== Os01g0708100 Glycylpeptide N-tetradecanoyltransferase in Oryza sativa [Q8LR54] ==

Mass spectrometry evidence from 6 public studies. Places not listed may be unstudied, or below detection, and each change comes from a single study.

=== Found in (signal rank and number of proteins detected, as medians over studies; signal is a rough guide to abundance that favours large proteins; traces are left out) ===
• shoot (Oryza sativa with Rhizoctonia solani) | rank 1000 of 4300 (1 study)
• shoot | rank 1100 of 4300 (1 study)
• seed | rank 1400 of 6000 (1 study)
• leaf | rank 1700 of 7700 (4 studies, 790 to 5700)
• seedling | rank 1700 of 4200 (1 study)

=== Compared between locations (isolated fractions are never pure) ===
• Oryza sativa | seed vs leaf | 1.9× lower (n=3)